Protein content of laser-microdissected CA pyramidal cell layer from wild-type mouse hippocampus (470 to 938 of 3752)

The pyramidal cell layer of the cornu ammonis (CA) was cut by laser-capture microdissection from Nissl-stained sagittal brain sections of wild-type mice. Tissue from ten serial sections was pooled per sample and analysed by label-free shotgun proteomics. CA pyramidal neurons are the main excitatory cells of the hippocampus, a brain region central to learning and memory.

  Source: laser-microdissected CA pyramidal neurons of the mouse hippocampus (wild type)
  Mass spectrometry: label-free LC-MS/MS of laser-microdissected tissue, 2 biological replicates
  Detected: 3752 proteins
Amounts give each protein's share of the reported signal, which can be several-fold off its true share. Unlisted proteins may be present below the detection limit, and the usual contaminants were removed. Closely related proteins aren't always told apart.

Nipsnap1 (Protein NipSnap homolog 1): 0.046%; Nop56 (Nucleolar protein 56): 0.045%; Rps16 (Small ribosomal subunit protein uS9): 0.045%; Psma7 (Proteasome subunit alpha type-7): 0.045%; Elavl1 (ELAV-like protein 1): 0.045%; Tomm34 (Mitochondrial import receptor subunit TOM34): 0.045%; Sumo2 (Small ubiquitin-related modifier 2): 0.045%; Slc12a5 (Solute carrier family 12 member 5): 0.045%; Cadps (Calcium-dependent secretion activator 1): 0.045%; Purb (Transcriptional regulator protein Pur-beta): 0.044%; Scai (Protein SCAI): 0.044%; Opa1 (Dynamin-like GTPase OPA1, mitochondrial): 0.044%; C1qbp (Complement component 1 Q subcomponent-binding protein, mitochondrial): 0.044%; Bcan (Brevican core protein): 0.044%; Suclg1 (Succinate--CoA ligase [ADP/GDP-forming] subunit alpha, mitochondrial): 0.044%; Slc3a2 (Amino acid transporter heavy chain SLC3A2): 0.044%; Hexb (Beta-hexosaminidase subunit beta): 0.044%; Tagln3 (Transgelin-3): 0.043%; Hnrnph2 (Heterogeneous nuclear ribonucleoprotein H2): 0.043%; Dhx9 (ATP-dependent RNA helicase A): 0.043%; Coro1a (Coronin-1A): 0.043%; Pfkp (ATP-dependent 6-phosphofructokinase, platelet type): 0.043%; Cyfip2 (Cytoplasmic FMR1-interacting protein 2): 0.043%; Septin5 (Septin-5): 0.043%; Ndufs2 (NADH dehydrogenase [ubiquinone] iron-sulfur protein 2, mitochondrial): 0.043%; Crnkl1 (Crooked neck-like protein 1): 0.043%.
Slc25a13 (Electrogenic aspartate/glutamate antiporter SLC25A13, mitochondrial): 0.043%; Ola1 (Obg-like ATPase 1): 0.043%; Eif4g3 (Eukaryotic translation initiation factor 4 gamma 3): 0.042%; Supt16h (FACT complex subunit SPT16): 0.042%; Rpl29 (Large ribosomal subunit protein eL29): 0.042%; Eif3h (Eukaryotic translation initiation factor 3 subunit H): 0.042%; Nfasc (Neurofascin): 0.042%; Farsa (Phenylalanine--tRNA ligase alpha subunit): 0.042%; Rpl26 (Large ribosomal subunit protein uL24): 0.042%; Mpc2 (Mitochondrial pyruvate carrier 2): 0.042%; Wasf1 (Actin-binding protein WASF1): 0.042%; Lypla2 (Acyl-protein thioesterase 2): 0.042%; Add1 (Alpha-adducin): 0.042%; Cct4 (T-complex protein 1 subunit delta): 0.042%; Armh3 (Armadillo-like helical domain-containing protein 3): 0.042%, detected in 1 of 2; Rb1cc1 (RB1-inducible coiled-coil protein 1): 0.042%; Psma5 (Proteasome subunit alpha type-5): 0.041%; Arpc1a (Actin-related protein 2/3 complex subunit 1A): 0.041%; Tardbp (TAR DNA-binding protein 43): 0.041%; Ndufb11 (NADH dehydrogenase [ubiquinone] 1 beta subcomplex subunit 11, mitochondrial): 0.041%; Dnah17 (Dynein axonemal heavy chain 17): 0.041%; Pld3 (5'-3' exonuclease PLD3): 0.041%; Hnrnpa0 (Heterogeneous nuclear ribonucleoprotein A0): 0.041%; Sh3bgrl (Adapter Sh3bgrl): 0.041%; Ap2m1 (AP-2 complex subunit mu): 0.041%; Ptprz1 (Receptor-type tyrosine-protein phosphatase zeta): 0.041%.
Gng2 (Guanine nucleotide-binding protein G(I)/G(S)/G(O) subunit gamma-2): 0.041%; Ran (GTP-binding nuclear protein Ran): 0.041%; Ube2l3 (Ubiquitin-conjugating enzyme E2 L3): 0.041%; Abracl (Costars family protein ABRACL): 0.04%; Dnm1l (Dynamin-1-like protein): 0.04%; Khsrp (Far upstream element-binding protein 2): 0.04%; Rpl28 (Large ribosomal subunit protein eL28): 0.04%; Gad2 (Glutamate decarboxylase 2): 0.04%; Oxct1 (Succinyl-CoA:3-ketoacid coenzyme A transferase 1, mitochondrial): 0.04%; Ubqln2 (Ubiquilin-2): 0.04%; Khdrbs1 (KH domain-containing, RNA-binding, signal transduction-associated protein 1): 0.04%; Pitpna (Phosphatidylinositol transfer protein alpha isoform): 0.04%; Anxa5 (Annexin A5): 0.04%; Ndufa3 (NADH dehydrogenase [ubiquinone] 1 alpha subcomplex subunit 3): 0.04%; Calu (Calumenin): 0.04%; Rpl35a (Large ribosomal subunit protein eL33): 0.04%; Omg (Oligodendrocyte-myelin glycoprotein): 0.039%; Phyhip (Phytanoyl-CoA hydroxylase-interacting protein): 0.039%; Ank2 (Ankyrin-2): 0.039%; Vars1 (Valine--tRNA ligase): 0.039%; Ntm (Neurotrimin): 0.039%; Pafah1b2 (Platelet-activating factor acetylhydrolase IB subunit alpha2): 0.039%; Ppp2ca (Serine/threonine-protein phosphatase 2A catalytic subunit alpha isoform): 0.039%; Ddx1 (ATP-dependent RNA helicase DDX1): 0.039%; Rpl14 (Large ribosomal subunit protein eL14): 0.039%; Ptges3 (Prostaglandin E synthase 3): 0.039%.
G3bp2 (Ras GTPase-activating protein-binding protein 2): 0.039%; Rps15a (Small ribosomal subunit protein uS8): 0.039%; Cltb (Clathrin light chain B): 0.039%; Lrrc59 (Leucine-rich repeat-containing protein 59): 0.039%; Hist2h2aa1/H2ac20 (Histone H2A type 2-A): 0.039%; Arpc2 (Actin-related protein 2/3 complex subunit 2): 0.039%; Psma4 (Proteasome subunit alpha type-4): 0.039%; Map6 (Microtubule-associated protein 6): 0.038%; Rps5 (Small ribosomal subunit protein uS7): 0.038%; Icam5 (Intercellular adhesion molecule 5): 0.038%; Dars1 (Aspartate--tRNA ligase, cytoplasmic): 0.038%; Ilf3 (Interleukin enhancer-binding factor 3): 0.038%; Glod4 (Glyoxalase domain-containing protein 4): 0.037%; Mif (Macrophage migration inhibitory factor): 0.037%; Rpl34 (Large ribosomal subunit protein eL34): 0.037%; Sh3glb2 (Endophilin-B2): 0.037%; Calb1 (Calbindin): 0.037%; Psmd13 (26S proteasome non-ATPase regulatory subunit 13): 0.037%; Ppa2 (Inorganic pyrophosphatase 2, mitochondrial): 0.037%; St13 (Hsc70-interacting protein): 0.037%; Rasal1 (RasGAP-activating-like protein 1): 0.037%; Slc25a11 (Mitochondrial 2-oxoglutarate/malate carrier protein): 0.037%; Phb2 (Prohibitin-2): 0.037%; Sv2b (Synaptic vesicle glycoprotein 2B): 0.037%; Nucb1 (Nucleobindin-1): 0.037%; Etfb (Electron transfer flavoprotein subunit beta): 0.037%.
Ndufs7 (NADH dehydrogenase [ubiquinone] iron-sulfur protein 7, mitochondrial): 0.037%; Ap1b1 (AP-1 complex subunit beta-1): 0.037%; Rab1b (Ras-related protein Rab-1B): 0.036%; Cnrip1 (CB1 cannabinoid receptor-interacting protein 1): 0.036%; Tceal5 (Transcription elongation factor A protein-like 5): 0.036%; Nceh1 (Neutral cholesterol ester hydrolase 1): 0.036%; Tom1l2 (TOM1-like protein 2): 0.036%; Prkcb (Protein kinase C beta type): 0.036%; Arpc3 (Actin-related protein 2/3 complex subunit 3): 0.036%; Serbp1 (SERPINE1 mRNA-binding protein 1): 0.036%; Gnaq (Guanine nucleotide-binding protein G(q) subunit alpha): 0.036%; Ppa1 (Inorganic pyrophosphatase): 0.036%; Gda (Guanine deaminase): 0.036%; Kpnb1 (Importin subunit beta-1): 0.036%; Ccdc177 (Coiled-coil domain-containing protein 177): 0.036%; Tmed9 (Transmembrane emp24 domain-containing protein 9): 0.035%; Rbm3 (RNA-binding protein 3): 0.035%; Ndufb8 (NADH dehydrogenase [ubiquinone] 1 beta subcomplex subunit 8, mitochondrial): 0.035%; Lmnb2 (Lamin-B2): 0.035%; Hp1bp3 (Heterochromatin protein 1-binding protein 3): 0.035%; Ppp3cb (Serine/threonine-protein phosphatase 2B catalytic subunit beta isoform): 0.035%; Myh10 (Myosin-10): 0.035%; Ddx3x/D1Pas1 (ATP-dependent RNA helicase DDX3X): 0.035%; Cttn (Src substrate cortactin): 0.035%; Actr1b (Beta-centractin): 0.035%; Arpc5 (Actin-related protein 2/3 complex subunit 5): 0.035%.
Ndufv1 (NADH dehydrogenase [ubiquinone] flavoprotein 1, mitochondrial): 0.035%; Ppib (Peptidyl-prolyl cis-trans isomerase B): 0.035%; Ndufb5 (NADH dehydrogenase [ubiquinone] 1 beta subcomplex subunit 5, mitochondrial): 0.035%; Ppid (Peptidyl-prolyl cis-trans isomerase D): 0.035%; Ndufa5 (NADH dehydrogenase [ubiquinone] 1 alpha subcomplex subunit 5): 0.034%; Slc17a7 (Vesicular glutamate transporter 1): 0.034%; Mapre3 (Microtubule-associated protein RP/EB family member 3): 0.034%; Trim28 (Transcription intermediary factor 1-beta): 0.034%; Rab5c (Ras-related protein Rab-5C): 0.034%; Gstm5 (Glutathione S-transferase Mu 5): 0.034%; Pdia4 (Protein disulfide-isomerase A4): 0.034%; Tomm70 (Mitochondrial import receptor subunit TOM70): 0.034%; U2af2 (Splicing factor U2AF 65 kDa subunit): 0.034%; Myef2 (Myelin expression factor 2): 0.034%; Ganab (Neutral alpha-glucosidase AB): 0.034%; Aldh5a1 (Succinate-semialdehyde dehydrogenase, mitochondrial): 0.034%; Sms (Spermine synthase): 0.034%; Gorasp2 (Golgi reassembly-stacking protein 2): 0.034%; Ndufs6 (NADH dehydrogenase [ubiquinone] iron-sulfur protein 6, mitochondrial): 0.033%; Ndufs8 (NADH dehydrogenase [ubiquinone] iron-sulfur protein 8, mitochondrial): 0.033%; Atp5mg (ATP synthase F(0) complex subunit g, mitochondrial): 0.033%; Psmb1 (Proteasome subunit beta type-1): 0.033%; Ndufb1 (NADH dehydrogenase [ubiquinone] 1 beta subcomplex subunit 1): 0.033%; Gpd1 (Glycerol-3-phosphate dehydrogenase [NAD(+)], cytoplasmic): 0.033%; Rpl23 (Large ribosomal subunit protein uL14): 0.033%; Sdhb (Succinate dehydrogenase [ubiquinone] iron-sulfur subunit, mitochondrial): 0.033%.
Aak1 (AP2-associated protein kinase 1): 0.033%; Hypk (Huntingtin-interacting protein K): 0.033%; Baiap2 (BAR/IMD domain-containing adapter protein 2): 0.033%; Dnaja1 (DnaJ homolog subfamily A member 1): 0.033%; Mog (Myelin-oligodendrocyte glycoprotein): 0.033%; Cd47 (Leukocyte surface antigen CD47): 0.033%; Epn1 (Epsin-1): 0.032%; Erp44 (Endoplasmic reticulum resident protein 44): 0.032%; Prpf19 (Pre-mRNA-processing factor 19): 0.032%; Ptk2b (Protein-tyrosine kinase 2-beta): 0.032%; Sf3a1 (Splicing factor 3A subunit 1): 0.032%; Cpne7 (Copine-7): 0.032%; Fabp5 (Fatty acid-binding protein 5): 0.032%; Nptxr (Neuronal pentraxin receptor): 0.032%; Sars1 (Serine--tRNA ligase, cytoplasmic): 0.032%; Cct7 (T-complex protein 1 subunit eta): 0.032%; Add2 (Beta-adducin): 0.032%; Eloc (Elongin-C): 0.032%; Scamp1 (Secretory carrier-associated membrane protein 1): 0.032%; Cpe (Carboxypeptidase E): 0.032%; Elavl2 (ELAV-like protein 2): 0.032%; Csnk2a1 (Casein kinase II subunit alpha): 0.032%; Rpl24 (Large ribosomal subunit protein eL24): 0.031%; Ubap2l (Ubiquitin-associated protein 2-like): 0.031%; Psip1 (PC4 and SFRS1-interacting protein): 0.031%; Pcmt1 (Protein-L-isoaspartate(D-aspartate) O-methyltransferase): 0.031%.
Epb41l3 (Band 4.1-like protein 3): 0.031%; Khdrbs3 (KH domain-containing, RNA-binding, signal transduction-associated protein 3): 0.031%; Hyou1 (Hypoxia up-regulated protein 1): 0.031%; Ppp1r7 (Protein phosphatase 1 regulatory subunit 7): 0.031%; Ptbp2 (Polypyrimidine tract-binding protein 2): 0.031%; Rpl10/Rpl10l (Large ribosomal subunit protein uL16): 0.031%; Stum (Protein stum homolog): 0.031%; Npepps (Puromycin-sensitive aminopeptidase): 0.031%; Gria2 (Glutamate receptor 2): 0.031%; Cbx3 (Chromobox protein homolog 3): 0.031%; Stx1a (Syntaxin-1A): 0.031%; Pdhx (Pyruvate dehydrogenase protein X component, mitochondrial): 0.031%; Septin3 (Neuronal-specific septin-3): 0.031%; Cpsf7 (Cleavage and polyadenylation specificity factor subunit 7): 0.031%; Anxa6 (Annexin A6): 0.031%; Elob (Elongin-B): 0.03%; Map4 (Microtubule-associated protein 4): 0.03%; Naxe (NAD(P)H-hydrate epimerase): 0.03%; Acly (ATP-citrate synthase): 0.03%; Mtdh (Protein LYRIC): 0.03%; Prkaca (cAMP-dependent protein kinase catalytic subunit alpha): 0.03%; Myo5a (Unconventional myosin-Va): 0.03%; Gnai1 (Guanine nucleotide-binding protein G(i) subunit alpha-1): 0.03%; Psmb6 (Proteasome subunit beta type-6): 0.03%; Rpl18a (Large ribosomal subunit protein eL20): 0.03%; Syngap1 (Ras/Rap GTPase-activating protein SynGAP): 0.03%.
Cyrib (CYFIP-related Rac1 interactor B): 0.03%; Sec23a (Protein transport protein Sec23A): 0.03%; Psma2 (Proteasome subunit alpha type-2): 0.03%; RTRAF (RNA transcription, translation and transport factor protein): 0.03%; Arhgap1 (Rho GTPase-activating protein 1): 0.03%; Ranbp1 (Ran-specific GTPase-activating protein): 0.03%; Hdgf (Hepatoma-derived growth factor): 0.03%; Sirpa (Tyrosine-protein phosphatase non-receptor type substrate 1): 0.03%; Cplx2 (Complexin-2): 0.03%; Ranbp2 (E3 SUMO-protein ligase RanBP2): 0.029%; Tubb2b (Tubulin beta-2B chain): 0.029%; Ppp1cc (Serine/threonine-protein phosphatase PP1-gamma catalytic subunit): 0.029%; Me1 (NADP-dependent malic enzyme): 0.029%; Pgm2l1 (Glucose 1,6-bisphosphate synthase): 0.029%; Mtnd4 (NADH-ubiquinone oxidoreductase chain 4): 0.029%; Uso1 (General vesicular transport factor p115): 0.029%; Calb2 (Calretinin): 0.029%; Gsto1 (Glutathione S-transferase omega-1): 0.029%; Atp5pf (ATP synthase peripheral stalk subunit F6, mitochondrial): 0.029%; Eif3a (Eukaryotic translation initiation factor 3 subunit A): 0.029%; Rps27l (Small ribosomal subunit protein eS27-like): 0.029%; Yars1 (Tyrosine--tRNA ligase, cytoplasmic): 0.029%; Pde2a (cGMP-dependent 3',5'-cyclic phosphodiesterase): 0.029%; Prrt2 (Proline-rich transmembrane protein 2): 0.029%; Ube2i (SUMO-conjugating enzyme UBC9): 0.029%; Fasn (Fatty acid synthase): 0.029%.
Rpl38 (Large ribosomal subunit protein eL38): 0.029%; Mta1 (Metastasis-associated protein MTA1): 0.029%; Ube2d3 (Ubiquitin-conjugating enzyme E2 D3): 0.029%; Wars1 (Tryptophan--tRNA ligase, cytoplasmic): 0.029%; Farsb (Phenylalanine--tRNA ligase beta subunit): 0.029%; Brk1 (Protein BRICK1): 0.029%; Trmt112 (Multifunctional methyltransferase subunit TRM112-like protein): 0.029%; Nudcd1 (NudC domain-containing protein 1): 0.029%; Psmb4 (Proteasome subunit beta type-4): 0.029%; Ptpa (Serine/threonine-protein phosphatase 2A activator): 0.028%; P4hb (Protein disulfide-isomerase): 0.028%; Rpl36a (Large ribosomal subunit protein eL42): 0.028%; Cyb5r3 (NADH-cytochrome b5 reductase 3): 0.028%; Marcks (Myristoylated alanine-rich C-kinase substrate): 0.028%; Psmd2 (26S proteasome non-ATPase regulatory subunit 2): 0.028%; Uba2 (SUMO-activating enzyme subunit 2): 0.028%; Kcnab2 (Voltage-gated potassium channel subunit beta-2): 0.028%; Hsph1 (Heat shock protein 105 kDa): 0.028%; Stx12 (Syntaxin-12): 0.028%; Rufy3 (Protein RUFY3): 0.028%; Nutf2 (Nuclear transport factor 2): 0.028%; Napa (Alpha-soluble NSF attachment protein): 0.028%; Dnm3 (Dynamin-3): 0.028%; Sirt2 (NAD-dependent protein deacetylase sirtuin-2): 0.028%; Flot2 (Flotillin-2): 0.028%; Cndp2 (Cytosolic non-specific dipeptidase): 0.028%.
Oxr1 (Oxidation resistance protein 1): 0.028%; Diras2 (GTP-binding protein Di-Ras2): 0.028%; Ndufa6 (NADH dehydrogenase [ubiquinone] 1 alpha subcomplex subunit 6): 0.028%; Palm (Paralemmin-1): 0.028%; Eif1 (Eukaryotic translation initiation factor 1): 0.028%; Psmc2 (26S proteasome regulatory subunit 7): 0.028%; Pcsk1n (ProSAAS): 0.028%; Map2k1 (Dual specificity mitogen-activated protein kinase kinase 1): 0.028%; Erlin2 (Erlin-2): 0.028%; Necap1 (Adaptin ear-binding coat-associated protein 1): 0.028%; Nmt1 (Glycylpeptide N-tetradecanoyltransferase 1): 0.028%; Ndufb7 (NADH dehydrogenase [ubiquinone] 1 beta subcomplex subunit 7): 0.028%; Tmed10 (Transmembrane emp24 domain-containing protein 10): 0.028%; Eif4a1 (Eukaryotic initiation factor 4A-I): 0.028%; Csnk2b (Casein kinase II subunit beta): 0.027%; Nudt21 (Cleavage and polyadenylation specificity factor subunit 5): 0.027%; Cbr1 (Carbonyl reductase [NADPH] 1): 0.027%; Lin7c (Protein lin-7 homolog C): 0.027%; Psmd1 (26S proteasome non-ATPase regulatory subunit 1): 0.027%; Ndufa7 (NADH dehydrogenase [ubiquinone] 1 alpha subcomplex subunit 7): 0.027%; Actr1a (Alpha-centractin): 0.027%; Aars1 (Alanine--tRNA ligase, cytoplasmic): 0.027%; Ndufb9 (NADH dehydrogenase [ubiquinone] 1 beta subcomplex subunit 9): 0.027%; Septin11 (Septin-11): 0.027%; Gpd1l (Glycerol-3-phosphate dehydrogenase 1-like protein): 0.027%; Efhd2 (EF-hand domain-containing protein D2): 0.027%.
Ctsb (Cathepsin B): 0.027%; Habp4 (Intracellular hyaluronan-binding protein 4): 0.027%; Hnrnpll (Heterogeneous nuclear ribonucleoprotein L-like): 0.027%; Cap2 (Adenylyl cyclase-associated protein 2): 0.027%; Alyref/Alyref2 (THO complex subunit 4): 0.027%; Dpy30 (Protein dpy-30 homolog): 0.027%; Abi1 (Abl interactor 1): 0.027%; Apoe (Apolipoprotein E): 0.027%; Rtcb (RNA-splicing ligase RtcB homolog): 0.027%; Hdgfl3 (Hepatoma-derived growth factor-related protein 3): 0.027%; Hdhd2 (Haloacid dehalogenase-like hydrolase domain-containing protein 2): 0.027%; Plec (Plectin): 0.027%; Snrpf (Small nuclear ribonucleoprotein F): 0.027%; Ehd1 (EH domain-containing protein 1): 0.027%; Nme2 (Nucleoside diphosphate kinase B): 0.027%; Dpysl4 (Dihydropyrimidinase-related protein 4): 0.026%; Ndufa12 (NADH dehydrogenase [ubiquinone] 1 alpha subcomplex subunit 12): 0.026%; Bsn (Protein bassoon): 0.026%; Rap1a (Ras-related protein Rap-1A): 0.026%; Snrpd3 (Small nuclear ribonucleoprotein Sm D3): 0.026%; Akr1a1 (Aldo-keto reductase family 1 member A1): 0.026%; Cab39 (Calcium-binding protein 39): 0.026%; Pdxp (Chronophin): 0.026%; Psmc6 (26S proteasome regulatory subunit 10B): 0.026%; Dusp3 (Dual specificity protein phosphatase 3): 0.026%; Dpysl3 (Dihydropyrimidinase-related protein 3): 0.026%.
Lmnb1 (Lamin-B1): 0.026%; Vapb (Vesicle-associated membrane protein-associated protein B): 0.026%; Naa25 (N-alpha-acetyltransferase 25, NatB auxiliary subunit): 0.026%; Ndufb3 (NADH dehydrogenase [ubiquinone] 1 beta subcomplex subunit 3): 0.026%; Vps35 (Vacuolar protein sorting-associated protein 35): 0.026%; Ak5 (Adenylate kinase isoenzyme 5): 0.026%; Erp29 (Endoplasmic reticulum resident protein 29): 0.026%; Prpf8 (Pre-mRNA-processing-splicing factor 8): 0.026%; Bsg (Basigin): 0.026%; Ctbp1 (C-terminal-binding protein 1): 0.026%; Dync1li1 (Cytoplasmic dynein 1 light intermediate chain 1): 0.026%; Eif2s2 (Eukaryotic translation initiation factor 2 subunit 2): 0.026%; Prkce (Protein kinase C epsilon type): 0.026%; Hadha (Trifunctional enzyme subunit alpha, mitochondrial): 0.026%; Hadhb (Trifunctional enzyme subunit beta, mitochondrial): 0.026%; Rbbp4 (Histone-binding protein RBBP4): 0.026%; Rac1 (Ras-related C3 botulinum toxin substrate 1): 0.026%; Ddah1 (N(G),N(G)-dimethylarginine dimethylaminohydrolase 1): 0.026%; Dbnl (Drebrin-like protein): 0.026%; Rps24 (Small ribosomal subunit protein eS24): 0.025%; Lgalsl (Galectin-related protein): 0.025%; Tmod2 (Tropomodulin-2): 0.025%; Hspa4l (Heat shock 70 kDa protein 4L): 0.025%; Kif5c (Kinesin heavy chain isoform 5C): 0.025%; Dnajc6 (Auxilin): 0.025%; Dclk1 (Serine/threonine-protein kinase DCLK1): 0.025%.
Sec22b (Vesicle-trafficking protein SEC22b): 0.025%; Rpn2 (Dolichyl-diphosphooligosaccharide--protein glycosyltransferase subunit 2): 0.025%; Dnaja2 (DnaJ homolog subfamily A member 2): 0.025%; Cdk5 (Cyclin-dependent kinase 5): 0.025%; Dnpep (Aspartyl aminopeptidase): 0.025%; Arpc5l (Actin-related protein 2/3 complex subunit 5-like protein): 0.025%; Chchd3 (MICOS complex subunit Mic19): 0.025%; Ncoa1 (Nuclear receptor coactivator 1): 0.025%; Prkcsh (Glucosidase 2 subunit beta): 0.025%; Etfa (Electron transfer flavoprotein subunit alpha, mitochondrial): 0.025%; Ppt1 (Palmitoyl-protein thioesterase 1): 0.025%; Impa1 (Inositol monophosphatase 1): 0.025%; Cds2 (Phosphatidate cytidylyltransferase 2): 0.025%; Ppm1e (Protein phosphatase 1E): 0.025%; Atp6v1g2 (V-type proton ATPase subunit G 2): 0.025%; Cmpk1 (UMP-CMP kinase): 0.025%; Nsfl1c (NSFL1 cofactor p47): 0.025%; Myl12b (Myosin regulatory light chain 12B): 0.025%; Mmgt1 (ER membrane protein complex subunit 5): 0.024%, detected in 1 of 2; Camk1d (Calcium/calmodulin-dependent protein kinase type 1D): 0.024%; Snrpd1 (Small nuclear ribonucleoprotein Sm D1): 0.024%; Nap1l1 (Nucleosome assembly protein 1-like 1): 0.024%; Bdh1 (D-beta-hydroxybutyrate dehydrogenase, mitochondrial): 0.024%; Eprs1 (Bifunctional glutamate/proline--tRNA ligase): 0.024%; Hprt1 (Hypoxanthine-guanine phosphoribosyltransferase): 0.024%; Hmox2 (Heme oxygenase 2): 0.024%.
Zc3h11a (Zinc finger CCCH domain-containing protein 11A): 0.024%, detected in 1 of 2; Eif3f (Eukaryotic translation initiation factor 3 subunit F): 0.024%; Ddost (Dolichyl-diphosphooligosaccharide--protein glycosyltransferase 48 kDa subunit): 0.024%; Copb1 (Coatomer subunit beta): 0.024%; Ilf2 (Interleukin enhancer-binding factor 2): 0.024%; Letm1 (Mitochondrial proton/calcium exchanger protein): 0.024%; Trim46 (Tripartite motif-containing protein 46): 0.024%; Ttc19 (Tetratricopeptide repeat protein 19, mitochondrial): 0.024%; Plcb1 (1-phosphatidylinositol 4,5-bisphosphate phosphodiesterase beta-1): 0.024%; Mecp2 (Methyl-CpG-binding protein 2): 0.024%; Rab3c (Ras-related protein Rab-3C): 0.024%; Trim2 (Tripartite motif-containing protein 2): 0.024%; Sod1 (Superoxide dismutase [Cu-Zn]): 0.024%; Qars1 (Glutamine--tRNA ligase): 0.024%; Ddx17 (Probable ATP-dependent RNA helicase DDX17): 0.024%; Rpl21 (Large ribosomal subunit protein eL21): 0.024%; Snrpb/Snrpn (Small nuclear ribonucleoprotein-associated protein B): 0.024%; Psma3 (Proteasome subunit alpha type-3): 0.024%; Epb41l2 (Band 4.1-like protein 2): 0.024%; Eif3c (Eukaryotic translation initiation factor 3 subunit C): 0.024%; Prkar1a (cAMP-dependent protein kinase type I-alpha regulatory subunit): 0.024%; Nup85 (Nuclear pore complex protein Nup85): 0.023%; Fscn1 (Fascin): 0.023%; Aimp1 (Aminoacyl tRNA synthase complex-interacting multifunctional protein 1): 0.023%; Ckap4 (Cytoskeleton-associated protein 4): 0.023%; Dmtn (Dematin): 0.023%.
Plxna1 (Plexin-A1): 0.023%; Glg1 (Golgi apparatus protein 1): 0.023%; Atp8a1 (Phospholipid-transporting ATPase IA): 0.023%; Macf1 (Microtubule-actin cross-linking factor 1, isoforms 1/2/3/4): 0.023%; Myh9 (Myosin-9): 0.023%; Rad23b (UV excision repair protein RAD23 homolog B): 0.023%; Elavl3 (ELAV-like protein 3): 0.023%; Psmc3 (26S proteasome regulatory subunit 6A): 0.023%; Srsf10 (Serine/arginine-rich splicing factor 10): 0.023%; Aldh7a1 (Alpha-aminoadipic semialdehyde dehydrogenase): 0.023%; Ubqln1 (Ubiquilin-1): 0.023%; Gaa (Lysosomal alpha-glucosidase): 0.023%; Hapln1 (Hyaluronan and proteoglycan link protein 1): 0.023%; Eef1e1 (Eukaryotic translation elongation factor 1 epsilon-1): 0.023%; Cops2 (COP9 signalosome complex subunit 2): 0.023%; Atp5f1e (ATP synthase F(1) complex subunit epsilon, mitochondrial): 0.023%, detected in 1 of 2; Scamp5 (Secretory carrier-associated membrane protein 5): 0.023%; Ndufb6 (NADH dehydrogenase [ubiquinone] 1 beta subcomplex subunit 6): 0.023%; Ergic1 (Endoplasmic reticulum-Golgi intermediate compartment protein 1): 0.023%; Ak4 (Adenylate kinase 4, mitochondrial): 0.023%; Kars1 (Lysine--tRNA ligase): 0.023%; Adh5 (Alcohol dehydrogenase class-3): 0.023%; Pum2 (Pumilio homolog 2): 0.023%, detected in 1 of 2; Ivd (Isovaleryl-CoA dehydrogenase, mitochondrial): 0.022%; Gad1 (Glutamate decarboxylase 1): 0.022%; Dbt (Lipoamide acyltransferase component of branched-chain alpha-keto acid dehydrogenase complex, mitochondrial): 0.022%.
Dtd1 (D-aminoacyl-tRNA deacylase 1): 0.022%; Ociad2 (OCIA domain-containing protein 2): 0.022%; Ap2s1 (AP-2 complex subunit sigma): 0.022%; Tars1 (Threonine--tRNA ligase 1, cytoplasmic): 0.022%; Tm9sf3 (Transmembrane 9 superfamily member 3): 0.022%; Abr (Active breakpoint cluster region-related protein): 0.022%; Mast3 (Microtubule-associated serine/threonine-protein kinase 3): 0.022%; Ncln (BOS complex subunit NCLN): 0.022%; Ehd3 (EH domain-containing protein 3): 0.022%; Snrpe (Small nuclear ribonucleoprotein E): 0.022%; Scrn1 (Secernin-1): 0.022%; Strap (Serine-threonine kinase receptor-associated protein): 0.022%; Slc1a4 (Neutral amino acid transporter A): 0.022%; Snd1 (Staphylococcal nuclease domain-containing protein 1): 0.022%; Fbxo2 (F-box only protein 2): 0.022%; Ndufs5 (NADH dehydrogenase [ubiquinone] iron-sulfur protein 5): 0.022%; Osbpl1a (Oxysterol-binding protein-related protein 1): 0.022%; Idh1 (Isocitrate dehydrogenase [NADP] cytoplasmic): 0.022%; Hspa1a/Hspa1b (Heat shock 70 kDa protein 1A): 0.022%; Srp54 (Signal recognition particle subunit SRP54): 0.022%; Enoph1 (Enolase-phosphatase E1): 0.022%; Timm13 (Mitochondrial import inner membrane translocase subunit Tim13): 0.022%; Tmed2 (Transmembrane emp24 domain-containing protein 2): 0.022%; Phyhipl (Phytanoyl-CoA hydroxylase-interacting protein-like): 0.022%; Tecr (Very-long-chain enoyl-CoA reductase): 0.022%; Snrpa (U1 small nuclear ribonucleoprotein A): 0.022%.
Nptx1 (Neuronal pentraxin-1): 0.021%; Sugt1 (Protein SGT1 homolog): 0.021%; Clasp2 (CLIP-associating protein 2): 0.021%; Grb2 (Growth factor receptor-bound protein 2): 0.021%; Acadl (Long-chain specific acyl-CoA dehydrogenase, mitochondrial): 0.021%; Eif2s1 (Eukaryotic translation initiation factor 2 subunit 1): 0.021%; Atp6ap2 (Renin receptor): 0.021%; Nrcam (Neuronal cell adhesion molecule): 0.021%; Bri3bp (BRI3-binding protein): 0.021%; Dync1li2 (Cytoplasmic dynein 1 light intermediate chain 2): 0.021%; Thop1 (Thimet oligopeptidase): 0.021%; Dync1i1 (Cytoplasmic dynein 1 intermediate chain 1): 0.021%; Pgm1 (Phosphoglucomutase-1): 0.021%; Eif3g (Eukaryotic translation initiation factor 3 subunit G): 0.021%; Ndufb4 (NADH dehydrogenase [ubiquinone] 1 beta subcomplex subunit 4): 0.021%; Dlg4 (Disks large homolog 4): 0.021%; Alg2 (Alpha-1,3/1,6-mannosyltransferase ALG2): 0.021%; Vbp1 (Prefoldin subunit 3): 0.021%; Cadm3 (Cell adhesion molecule 3): 0.021%; Pa2g4 (Proliferation-associated protein 2G4): 0.021%; Cnpy2 (Protein canopy homolog 2): 0.021%; Psmd7 (26S proteasome non-ATPase regulatory subunit 7): 0.021%; Ank3 (Ankyrin-3): 0.021%; Lgi1 (Leucine-rich glioma-inactivated protein 1): 0.021%; Akap5 (A-kinase anchor protein 5): 0.021%; Rpl35 (Large ribosomal subunit protein uL29): 0.021%.
Cd81 (CD81 antigen): 0.021%.